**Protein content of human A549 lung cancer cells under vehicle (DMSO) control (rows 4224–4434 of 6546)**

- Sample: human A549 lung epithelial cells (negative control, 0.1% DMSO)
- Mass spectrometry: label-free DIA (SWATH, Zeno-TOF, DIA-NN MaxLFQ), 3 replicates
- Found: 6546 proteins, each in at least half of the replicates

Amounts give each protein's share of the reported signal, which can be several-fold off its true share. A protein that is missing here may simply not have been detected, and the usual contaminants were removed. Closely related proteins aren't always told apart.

Rank	Symbol	Protein	Abundance (ppm)
4224	GPRC5C	G-protein coupled receptor family C group 5 member C	22
4225	NUCB1	Nucleobindin-1	22
4226	DNASE2	Deoxyribonuclease-2-alpha	22
4227	MICAL3	[F-actin]-monooxygenase MICAL3	22
4228	ARHGAP27	Rho GTPase-activating protein 27	22
4229	URB1	Nucleolar pre-ribosomal-associated protein 1	22
4230	MTFMT	Methionyl-tRNA formyltransferase, mitochondrial	22
4231	MED24	Mediator of RNA polymerase II transcription subunit 24	22
4232	RBM22	Pre-mRNA-splicing factor RBM22	22
4233	NOP53	Ribosome biogenesis protein NOP53	22
4234	HAUS8	HAUS augmin-like complex subunit 8	22
4235	BLTP2	Bridge-like lipid transfer protein family member 2	22
4236	NR2C2AP	Nuclear receptor 2C2-associated protein	22
4237	IPO8	Importin-8	22
4238	MKRN2	E3 ubiquitin-protein ligase makorin-2	22
4239	ATP6V1F	V-type proton ATPase subunit F	22
4240	CEP55	Centrosomal protein of 55 kDa	22
4241	DDX49	Probable ATP-dependent RNA helicase DDX49	22
4242	KIAA2013	Uncharacterized protein KIAA2013	22
4243	ARSB	Arylsulfatase B	22
4244	WIPI2	WD repeat domain phosphoinositide-interacting protein 2	22
4245	GOLIM4	Golgi integral membrane protein 4	22
4246	TRIM33	E3 ubiquitin-protein ligase TRIM33	22
4247	RPP40	Ribonuclease P protein subunit p40	22
4248	AFAP1	Actin filament-associated protein 1	22
4249	SMIM26	Small integral membrane protein 26	22
4250	CRADD	Death domain-containing protein CRADD	22
4251	GCNT3	Beta-1,3-galactosyl-O-glycosyl-glycoprotein beta-1,6-N-acetylglucosaminyltransferase 3	22
4252	ALG2	Alpha-1,3/1,6-mannosyltransferase ALG2	22
4253	DEGS1	Sphingolipid delta(4)-desaturase DES1	22
4254	HDGFL3	Hepatoma-derived growth factor-related protein 3	22
4255	MITD1	MIT domain-containing protein 1	22
4256	CLDND1	Claudin domain-containing protein 1	22
4257	TUBGCP3	Gamma-tubulin complex component 3	22
4258	TRIOBP	TRIO and F-actin-binding protein	22
4259	TMEM38B	Trimeric intracellular cation channel type B	22
4260	MAP2K3	Dual specificity mitogen-activated protein kinase kinase 3	22
4261	SERINC5	Serine incorporator 5	22
4262	CUX1	Homeobox protein cut-like 1	22
4263	MFGE8	Lactadherin	22
4264	RBMXL1	RNA binding motif protein, X-linked-like-1	22
4265	POLR3C	DNA-directed RNA polymerase III subunit RPC3	22
4266	FNBP4	Formin-binding protein 4	22
4267	CLDN2	Claudin-2	22
4268	ERCC1	DNA excision repair protein ERCC-1	22
4269	CCNY	Cyclin-Y	22
4270	ANKS3	Ankyrin repeat and SAM domain-containing protein 3	22
4271	ENDOG	Endonuclease G, mitochondrial	22
4272	TYW5	tRNA wybutosine-synthesizing protein 5	21
4273	PIK3R2	Phosphatidylinositol 3-kinase regulatory subunit beta	21
4274	TRAPPC2L	Trafficking protein particle complex subunit 2-like protein	21
4275	INTS2	Integrator complex subunit 2	21
4276	SLC26A2	Sulfate transporter	21
4277	MYORG	Myogenesis-regulating glycosidase	21
4278	CHD2	Chromodomain-helicase-DNA-binding protein 2	21
4279	MFSD3	Major facilitator superfamily domain-containing protein 3	21
4280	NANP	N-acylneuraminate-9-phosphatase	21
4281	ATG5	Autophagy protein 5	21
4282	SNX4	Sorting nexin-4	21
4283	GATAD2B	Transcriptional repressor p66-beta	21
4284	HEATR3	HEAT repeat-containing protein 3	21
4285	SRGAP1	SLIT-ROBO Rho GTPase-activating protein 1	21
4286	INTS12	Integrator complex subunit 12	21
4287	HINT3	Adenosine 5'-monophosphoramidase HINT3	21
4288	CALCOCO2	Calcium-binding and coiled-coil domain-containing protein 2	21
4289	PHC3	Polyhomeotic-like protein 3	21
4290	MACO1	Macoilin	21
4291	MGMT	Methylated-DNA--protein-cysteine methyltransferase	21
4292	POMP	Proteasome maturation protein	21
4293	BLOC1S3	Biogenesis of lysosome-related organelles complex 1 subunit 3	21
4294	ZDHHC5	Palmitoyltransferase ZDHHC5	21
4295	TAF9	Transcription initiation factor TFIID subunit 9	21
4296	BCKDK	Branched-chain alpha-ketoacid dehydrogenase kinase	21
4297	NEMP1	Nuclear envelope integral membrane protein 1	21
4298	MRPL49	Large ribosomal subunit protein mL49	21
4299	BORCS6	BLOC-1-related complex subunit 6	21
4300	KIF3B	Kinesin-like protein KIF3B	21
4301	GIT2	ARF GTPase-activating protein GIT2	21
4302	DNMBP	Dynamin-binding protein	21
4303	KCMF1	E3 ubiquitin-protein ligase KCMF1	21
4304	SF3B6	Splicing factor 3B subunit 6	21
4305	METTL9	Protein-L-histidine N-pros-methyltransferase	21
4306	TRIM27	Zinc finger protein RFP	21
4307	CD38	ADP-ribosyl cyclase/cyclic ADP-ribose hydrolase 1	21
4308	JUND	Transcription factor JunD	21
4309	GOSR1	Golgi SNAP receptor complex member 1	21
4310	PTPRM	Receptor-type tyrosine-protein phosphatase mu	21
4311	LPCAT4	Lysophospholipid acyltransferase LPCAT4	21
4312	TMEM245	Transmembrane protein 245	21
4313	PLA2G7	Platelet-activating factor acetylhydrolase	21
4314	FXN	Frataxin, mitochondrial	21
4315	RNF167	E3 ubiquitin-protein ligase RNF167	21
4316	SCAF11	Protein SCAF11	21
4317	STXBP4	Syntaxin-binding protein 4	21
4318	FAM83H	Protein FAM83H	21
4319	SEC14L4	SEC14-like protein 4	21
4320	TGOLN2	Trans-Golgi network integral membrane protein 2	21
4321	YRDC	Threonylcarbamoyl-AMP synthase	21
4322	STX18	Syntaxin-18	21
4323	LSR	Lipolysis-stimulated lipoprotein receptor	21
4324	RIOX2	Ribosomal oxygenase 2	21
4325	ORAI1	Calcium release-activated calcium channel protein 1	21
4326	CHMP4A	Charged multivesicular body protein 4a	21
4327	NAA40	N-alpha-acetyltransferase 40	21
4328	COG1	Conserved oligomeric Golgi complex subunit 1	21
4329	DGKA	Diacylglycerol kinase alpha	21
4330	MAN2B1	Lysosomal alpha-mannosidase	21
4331	REEP3	Receptor expression-enhancing protein 3	21
4332	SH3BP4	SH3 domain-binding protein 4	21
4333	SBF1	Myotubularin-related protein 5	21
4334	SNX18	Sorting nexin-18	21
4335	REEP6	Receptor expression-enhancing protein 6	21
4336	RPL38	Large ribosomal subunit protein eL38	21
4337	ACYP2	Acylphosphatase-2	21
4338	STAT5B	Signal transducer and activator of transcription 5B	21
4339	KIF1C	Kinesin-like protein KIF1C	21
4340	ARMC8	Armadillo repeat-containing protein 8	21
4341	PLEKHG3	Pleckstrin homology domain-containing family G member 3	21
4342	RETREG2	Reticulophagy regulator 2	21
4343	ADGRL2	Adhesion G protein-coupled receptor L2	21
4344	ZNF787	Zinc finger protein 787	21
4345	DPH6	Diphthine--ammonia ligase	21
4346	UXT	Protein UXT	21
4347	PNMA2	Paraneoplastic antigen Ma2	21
4348	EML1	Echinoderm microtubule-associated protein-like 1	21
4349	SHCBP1	SHC SH2 domain-binding protein 1	21
4350	SMG8	Nonsense-mediated mRNA decay factor SMG8	21
4351	CRELD2	Protein disulfide isomerase CRELD2	21
4352	MB21D2	Nucleotidyltransferase MB21D2	21
4353	TTI1	TELO2-interacting protein 1 homolog	21
4354	KIDINS220	Kinase D-interacting substrate of 220 kDa	21
4355	PHF14	PHD finger protein 14	21
4356	HSF1	Heat shock factor protein 1	21
4357	AARS2	Alanine--tRNA ligase, mitochondrial	21
4358	GNPTG	N-acetylglucosamine-1-phosphotransferase subunit gamma	21
4359	S100A9	Protein S100-A9	21
4360	ANKRD28	Serine/threonine-protein phosphatase 6 regulatory ankyrin repeat subunit A	21
4361	SYNM	Synemin	21
4362	DDHD2	Triacylglycerol hydrolase DDHD2	21
4363	KATNAL1	Katanin p60 ATPase-containing subunit A-like 1	21
4364	CCNT1	Cyclin-T1	21
4365	RIPK1	Receptor-interacting serine/threonine-protein kinase 1	21
4366	PRUNE1	Exopolyphosphatase PRUNE1	21
4367	POU2F1	POU domain, class 2, transcription factor 1	21
4368	FUT11	GDP-fucose protein O-fucosyltransferase 4	21
4369	CDC40	Pre-mRNA-processing factor 17	21
4370	COG2	Conserved oligomeric Golgi complex subunit 2	21
4371	SRCAP	Helicase SRCAP	21
4372	MASTL	Serine/threonine-protein kinase greatwall	21
4373	NADSYN1	Glutamine-dependent NAD(+) synthetase	21
4374	RBM6	RNA-binding protein 6	21
4375	BAZ2A	Bromodomain adjacent to zinc finger domain protein 2A	21
4376	GNB4	Guanine nucleotide-binding protein subunit beta-4	21
4377	TAF6	Transcription initiation factor TFIID subunit 6	21
4378	CALB2	Calretinin	21
4379	DPH5	Diphthine methyl ester synthase	21
4380	MACROD1	ADP-ribose glycohydrolase MACROD1	21
4381	VPS28	Vacuolar protein sorting-associated protein 28 homolog	21
4382	CFH	Complement factor H	21
4383	ISG20	Interferon-stimulated gene 20 kDa protein	21
4384	ARID2	AT-rich interactive domain-containing protein 2	21
4385	UBXN6	UBX domain-containing protein 6	21
4386	GNB1L	Guanine nucleotide-binding protein subunit beta-like protein 1	21
4387	DHX32	Putative pre-mRNA-splicing factor ATP-dependent RNA helicase DHX32	20
4388	CSGALNACT1	Chondroitin sulfate N-acetylgalactosaminyltransferase 1	20
4389	EIF1	Eukaryotic translation initiation factor 1	20
4390	RMND5A	E3 ubiquitin-protein transferase RMND5A	20
4391	TRIM26	Tripartite motif-containing protein 26	20
4392	USE1	Vesicle transport protein USE1	20
4393	ZWILCH	Protein zwilch homolog	20
4394	INTS14	Integrator complex subunit 14	20
4395	GPR89A/GPR89B	Golgi pH regulator A	20
4396	TOR1B	Torsin-1B	20
4397	ZC3H7B	Zinc finger CCCH domain-containing protein 7B	20
4398	RBKS	Ribokinase	20
4399	FUT8	Alpha-(1,6)-fucosyltransferase	20
4400	INTS9	Integrator complex subunit 9	20
4401	PCIF1	mRNA (2'-O-methyladenosine-N(6)-)-methyltransferase	20
4402	MTX3	Metaxin-3	20
4403	WASF1	Actin-binding protein WASF1	20
4404	NCBP3	Nuclear cap-binding protein subunit 3	20
4405	ALAD	Delta-aminolevulinic acid dehydratase	20
4406	D2HGDH	D-2-hydroxyglutarate dehydrogenase, mitochondrial	20
4407	CDKN2AIPNL	CDKN2AIP N-terminal-like protein	20
4408	RXRB	Retinoic acid receptor RXR-beta	20
4409	SLC25A15	Mitochondrial ornithine transporter 1	20
4410	RPTOR	Regulatory-associated protein of mTOR	20
4411	CDK7	Cyclin-dependent kinase 7	20
4412	GLT8D1	Glycosyltransferase 8 domain-containing protein 1	20
4413	DGAT1	Diacylglycerol O-acyltransferase 1	20
4414	NEK7	Serine/threonine-protein kinase Nek7	20
4415	MOCS3	Adenylyltransferase and sulfurtransferase MOCS3	20
4416	PEX1	Peroxisomal ATPase PEX1	20
4417	DDR1	Epithelial discoidin domain-containing receptor 1	20
4418	MTM1	Myotubularin	20
4419	KCTD21	BTB/POZ domain-containing protein KCTD21	20
4420	AMFR	E3 ubiquitin-protein ligase AMFR	20
4421	CTDP1	RNA polymerase II subunit A C-terminal domain phosphatase	20
4422	NT5E	5'-nucleotidase	20
4423	AKAP10	A-kinase anchor protein 10, mitochondrial	20
4424	AP3S2	AP-3 complex subunit sigma-2	20
4425	LONP2	Lon protease homolog 2, peroxisomal	20
4426	MCCC1	Methylcrotonoyl-CoA carboxylase subunit alpha, mitochondrial	20
4427	MTA3	Metastasis-associated protein MTA3	20
4428	CDH2	Cadherin-2	20
4429	TNFRSF10A	Tumor necrosis factor receptor superfamily member 10A	20
4430	TRIO	Triple functional domain protein	20
4431	TBC1D10B	TBC1 domain family member 10B	20
4432	STEAP2	Metalloreductase STEAP2	20
4433	THADA	tRNA (32-2'-O)-methyltransferase regulator THADA	20
4434	IFIH1	Interferon-induced helicase C domain-containing protein 1	20